**Chlorocebus sabaeus ASAP1 ArfGAP with SH3 domain, ankyrin repeat and PH domain 1**

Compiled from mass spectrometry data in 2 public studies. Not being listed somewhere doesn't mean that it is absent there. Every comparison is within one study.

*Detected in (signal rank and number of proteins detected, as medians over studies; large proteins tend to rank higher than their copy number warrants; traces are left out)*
Vero E6 cells (Chlorocebus sabaeus with Severe acute respiratory syndrome coronavirus 2) [#2400 of 6100 (1 study)]
Vero E6 cells [#2600 of 6100 (1 study)]
COS-7 cells [#4500 of 7900 (1 study)]